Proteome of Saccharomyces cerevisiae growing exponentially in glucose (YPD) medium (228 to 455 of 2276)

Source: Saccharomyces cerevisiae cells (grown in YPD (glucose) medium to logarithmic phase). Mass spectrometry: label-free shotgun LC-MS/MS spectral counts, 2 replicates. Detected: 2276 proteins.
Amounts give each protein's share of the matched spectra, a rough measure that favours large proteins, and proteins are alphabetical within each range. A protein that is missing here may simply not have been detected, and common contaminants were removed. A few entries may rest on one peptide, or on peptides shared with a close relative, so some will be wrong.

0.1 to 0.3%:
ADE12 Adenylosuccinate synthetase
ARC1 tRNA-aminoacylation cofactor ARC1
ARO4 Phospho-2-dehydro-3-deoxyheptonate aldolase, tyrosine-inhibited
COR1 Cytochrome b-c1 complex subunit 1, mitochondrial
LAT1 Dihydrolipoyllysine-residue acetyltransferase component of pyruvate dehydrogenase complex, mitochondrial
MDH1 Malate dehydrogenase, mitochondrial
NOP1 rRNA 2'-O-methyltransferase fibrillarin
PDR12 ATP-dependent permease PDR12
PET9 ADP,ATP carrier protein 2
RPL15A Large ribosomal subunit protein eL15A
RPL28 Large ribosomal subunit protein uL15
RPS12 Small ribosomal subunit protein eS12
RPS13 Small ribosomal subunit protein uS15
RPS31 Ubiquitin-ribosomal protein eS31 fusion protein
RPS7A Small ribosomal subunit protein eS7A
SEC31 Protein transport protein SEC31
SUP35 Eukaryotic peptide chain release factor GTP-binding subunit
TPS2 Trehalose-phosphatase
URA1 Dihydroorotate dehydrogenase (fumarate)
YNL134C Uncharacterized protein YNL134C
ZWF1 Glucose-6-phosphate 1-dehydrogenase

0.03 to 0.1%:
AAT2 Aspartate aminotransferase, cytoplasmic
ACO2 Homocitrate dehydratase, mitochondrial
ADE16 Bifunctional purine biosynthesis protein ADE16
ADH6 NADP-dependent alcohol dehydrogenase 6
ADK1 Adenylate kinase
AIM9 Altered inheritance of mitochondria protein 9, mitochondrial
ALD5 Aldehyde dehydrogenase 5, mitochondrial
ARA1 D-arabinose dehydrogenase [NAD(P)+] heavy chain
ARC35 Actin-related protein 2/3 complex subunit 2
ARG1 Argininosuccinate synthase
ARO3 Phospho-2-dehydro-3-deoxyheptonate aldolase, phenylalanine-inhibited
ARO9 Aromatic amino acid aminotransferase 2
ARP2 Actin-related protein 2
ARP3 Actin-related protein 3
BAT1 Branched-chain-amino-acid aminotransferase, mitochondrial
BAT2 Branched-chain-amino-acid aminotransferase, cytosolic
CAR2 Ornithine aminotransferase
CBF5 H/ACA ribonucleoprotein complex subunit CBF5
CCP1 Cytochrome c peroxidase, mitochondrial
CCT2 T-complex protein 1 subunit beta
CCT4 T-complex protein 1 subunit delta
CCT5 T-complex protein 1 subunit epsilon
CCT6 T-complex protein 1 subunit zeta
CCT7 T-complex protein 1 subunit eta
CDC33 Eukaryotic translation initiation factor 4E
CDC39 General negative regulator of transcription subunit 1
CIT1 Citrate synthase, mitochondrial
COP1 Coatomer subunit alpha
CPR1 Peptidyl-prolyl cis-trans isomerase
CRN1 Coronin-like protein
CUB1 Cu(2+) suppressing and bleomycin sensitive protein 1
DAK1 Dihydroxyacetone kinase 1
DBP2 ATP-dependent RNA helicase DBP2
DBP3 ATP-dependent RNA helicase DBP3
DBP5 ATP-dependent RNA helicase DBP5
DHH1 ATP-dependent RNA helicase DHH1
DLD3 D-2-hydroxyglutarate--pyruvate transhydrogenase DLD3
DYS1 Deoxyhypusine synthase
EDE1 EH domain-containing and endocytosis protein 1
EFB1 Elongation factor 1-beta
EHT1 Medium-chain fatty acid ethyl ester synthase/esterase 2
EIS1 Eisosome protein 1
EMI2 Putative glucokinase-2
ERG10 Acetyl-CoA acetyltransferase
ERG11 Lanosterol 14-alpha demethylase CYP51
ERG13 Hydroxymethylglutaryl-CoA synthase
ERG20 Farnesyl pyrophosphate synthase
ERG6 Sterol 24-C-methyltransferase ERG6
ERG9 Squalene synthase ERG9
FAA4 Long-chain-fatty-acid--CoA ligase 4
FKS1 1,3-beta-glucan synthase component FKS1
FRD1 Fumarate reductase 1
FUM1 Fumarate hydratase, mitochondrial
FUR1 Uracil phosphoribosyltransferase
GAD1 Glutamate decarboxylase
GAS1 1,3-beta-glucanosyltransferase GAS1
GCD11 Eukaryotic translation initiation factor 2 subunit gamma
GDI1 Rab GDP-dissociation inhibitor
GLR1 Glutathione reductase
GLY1 Low specificity L-threonine aldolase
GRE3 NADPH-dependent aldose reductase GRE3
GSF2 Glucose-signaling factor 2
GSP1 GTP-binding nuclear protein GSP1/CNR1
GSY2 Glycogen [starch] synthase isoform 2
HAS1 ATP-dependent RNA helicase HAS1
HIS1 ATP phosphoribosyltransferase
HIS7 Imidazole glycerol phosphate synthase hisHF
HOM3 Aspartokinase
HSP26 Heat shock protein 26
HSP78 Heat shock protein 78, mitochondrial
HSP82 ATP-dependent molecular chaperone HSP82
HTB1/HTB2 Histone H2B.1
IDH2 Isocitrate dehydrogenase [NAD] subunit 2, mitochondrial
IKI3 Elongator complex protein 1
ILV1 Threonine dehydratase, mitochondrial
ILV6 Acetolactate synthase small subunit, mitochondrial
IMD4 Inosine-5'-monophosphate dehydrogenase 4
KAP95 Importin subunit beta-1
KES1 Oxysterol-binding protein homolog 4
LIA1 Deoxyhypusine hydroxylase
LSC1 Succinate--CoA ligase [ADP-forming] subunit alpha, mitochondrial
LSP1 Sphingolipid long chain base-responsive protein LSP1
LYS12 Homoisocitrate dehydrogenase, mitochondrial
LYS21 Homocitrate synthase, mitochondrial
LYS9 Saccharopine dehydrogenase [NADP(+), L-glutamate-forming]
MDH3 Malate dehydrogenase, peroxisomal
MIR1 Mitochondrial phosphate carrier protein
MSC1 Meiotic sister chromatid recombination protein 1
MTR4 ATP-dependent RNA helicase DOB1
MYO2 Myosin-2
NAT1 N-terminal acetyltransferase A complex subunit NAT1
NCL1 Multisite-specific tRNA:(cytosine-C(5))-methyltransferase
NDE1 External NADH-ubiquinone oxidoreductase 1, mitochondrial
NOC2 Nucleolar complex protein 2
NOG1 Nucleolar GTP-binding protein 1
NOP12 Nucleolar protein 12
NOP7 Pescadillo homolog
NPL3 Serine/arginine (SR)-type shuttling mRNA binding protein NPL3
NPT1 Nicotinate phosphoribosyltransferase
NTH1 Cytosolic neutral trehalase
NUG1 Nuclear GTP-binding protein NUG1
NUM1 Nuclear migration protein NUM1
NUP2 Nucleoporin NUP2
OST1 Dolichyl-diphosphooligosaccharide--protein glycosyltransferase subunit 1
PDB1 Pyruvate dehydrogenase E1 component subunit beta, mitochondrial
PEP4 Saccharopepsin
PIL1 Sphingolipid long chain base-responsive protein PIL1
PMI40 Mannose-6-phosphate isomerase
PNC1 Nicotinamidase
POB3 FACT complex subunit POB3
PRD1 Saccharolysin
PRE9 Proteasome subunit alpha type-3
PRO2 Gamma-glutamyl phosphate reductase
PRP43 Pre-mRNA-splicing factor ATP-dependent RNA helicase PRP43
PSE1 Importin subunit beta-3
PUB1 Nuclear and cytoplasmic polyadenylated RNA-binding protein PUB1
PUF6 Pumilio homology domain family member 6
PUS1 tRNA pseudouridine synthase 1
PUS7 Multisubstrate pseudouridine synthase 7
PUT2 Delta-1-pyrroline-5-carboxylate dehydrogenase, mitochondrial
QCR2 Cytochrome b-c1 complex subunit 2, mitochondrial
RET2 Coatomer subunit delta
RLI1 Translation initiation factor RLI1
RNA1 Ran GTPase-activating protein 1
RNR2 Ribonucleoside-diphosphate reductase small chain 1
RPA49 DNA-directed RNA polymerase I subunit RPA49
RPL12A/RPL12B Large ribosomal subunit protein uL11A
RPL14A/RPL14B Large ribosomal subunit protein eL14A
RPL16A Large ribosomal subunit protein uL13A
RPL18A/RPL18B Large ribosomal subunit protein eL18A
RPL21A Large ribosomal subunit protein eL21A
RPL24A Large ribosomal subunit protein eL24A
RPL25 Large ribosomal subunit protein uL23
RPL27A/RPL27B Large ribosomal subunit protein eL27A
RPL30 Large ribosomal subunit protein eL30
RPL31A Large ribosomal subunit protein eL31A
RPL33A Large ribosomal subunit protein eL33A
RPL35A/RPL35B Large ribosomal subunit protein uL29A
RPL36B Large ribosomal subunit protein eL36B
RPS10A Small ribosomal subunit protein eS10A
RPS14A Small ribosomal subunit protein uS11A
RPS17A/RPS17B Small ribosomal subunit protein eS17A
RPS21A Small ribosomal subunit protein eS21A
RPS25B/RPS25A Small ribosomal subunit protein eS25B
RPS7B Small ribosomal subunit protein eS7B
RPT2 26S proteasome regulatory subunit 4 homolog
RPT3 26S proteasome regulatory subunit 6B homolog
RPT4 26S proteasome subunit RPT4
RPT6 26S proteasome regulatory subunit 8 homolog
RRP12 Ribosomal RNA-processing protein 12
RSP5 E3 ubiquitin-protein ligase RSP5
RTN1 Reticulon-like protein 1
RVB1 RuvB-like protein 1
RVB2 RuvB-like protein 2
SAC6 Fimbrin
SAM4 Homocysteine S-methyltransferase 2
SCY_4744 Leucine aminopeptidase 2
SEC13 Protein transport protein SEC13
SEC14 SEC14 cytosolic factor
SEC18 Vesicular-fusion protein SEC18
SEC24 Protein transport protein SEC24
SEC63 Protein translocation protein SEC63
SER1 Phosphoserine aminotransferase
SGT2 Small glutamine-rich tetratricopeptide repeat-containing protein 2
SHM1 Serine hydroxymethyltransferase, mitochondrial
SIS1 Protein SIS1
SLA2 Protein SLA2
SOD1 Superoxide dismutase [Cu-Zn]
SPE3 Spermidine synthase SPE3
SPT5 Transcription elongation factor SPT5
SPT6 Transcription elongation factor SPT6
SRO9 RNA-binding protein SRO9
SRP1 Importin subunit alpha
SRP68 Signal recognition particle subunit SRP68
SRV2 Adenylyl cyclase-associated protein
STO1 Nuclear cap-binding protein complex subunit 1
SUI2 Eukaryotic translation initiation factor 2 subunit alpha
SUI3 Eukaryotic translation initiation factor 2 subunit beta
SUP45 Eukaryotic peptide chain release factor subunit 1
SXM1 Importin beta SMX1
TCB3 Tricalbin-3
TIF34 Eukaryotic translation initiation factor 3 subunit I
TIF5 Eukaryotic translation initiation factor 5
TMA108 Protein TMA108
TMA19 Translationally-controlled tumor protein homolog
TPA1 Prolyl 3,4-dihydroxylase TPA1
TPD3 Protein phosphatase PP2A regulatory subunit A
TRP2 Anthranilate synthase component 1
TRR1 Thioredoxin reductase 1
TUB2 Tubulin beta chain
TUF1 Elongation factor Tu, mitochondrial
TUP1 General transcriptional corepressor TUP1
UTP10 U3 small nucleolar RNA-associated protein 10
VMA13 V-type proton ATPase subunit H
VPH1 V-type proton ATPase subunit a, vacuolar isoform
WRS1 Tryptophan--tRNA ligase, cytoplasmic
WTM1 Transcriptional modulator WTM1
YDJ1 Mitochondrial protein import protein MAS5
YGR054W Eukaryotic translation initiation factor 2A
YGR130C Uncharacterized protein YGR130C
YHB1 Flavohemoprotein
YMR099C Glucose-6-phosphate 1-epimerase
YMR226C NADP-dependent 3-hydroxy acid dehydrogenase
YOL057W Probable dipeptidyl peptidase 3
YOL098C Uncharacterized protein YOL098C
YPK1 Serine/threonine-protein kinase YPK1
YPT1 GTP-binding protein YPT1